# His-Thr

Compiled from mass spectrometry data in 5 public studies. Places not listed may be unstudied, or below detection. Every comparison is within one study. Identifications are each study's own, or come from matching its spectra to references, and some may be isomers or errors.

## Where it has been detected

cultured cells (Eggerthella lenta) — 1 study
cultured cells (Fusobacterium nucleatum) — 1 study
jejunum lumen (Homo sapiens) — 1 study
intestinal lumen (Homo sapiens) — 1 study
stool (Homo sapiens) — 1 study
A549 cells (Homo sapiens) — 1 study
A549 cells (Homo sapiens with Rickettsia parkeri) — 1 study
cecal contents (Mus musculus) — 1 study
cecal contents (Mus musculus with Eggerthella lenta) — 1 study
large intestine contents (Mus musculus) — 1 study
large intestine contents (Mus musculus with Eggerthella lenta) — 1 study
small intestine contents (Mus musculus) — 1 study
small intestine contents (Mus musculus with Eggerthella lenta) — 1 study

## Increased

anaerobic liquid cultures of Eggerthella lenta (cells and medium); 48 h vs 6 h of growth in Mega-R medium: 4.9-fold (n=3)

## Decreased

anaerobic liquid cultures of Eggerthella lenta (cells and medium); 48 h vs 6 h of growth in CHG-R medium: 2.5-fold (n=3)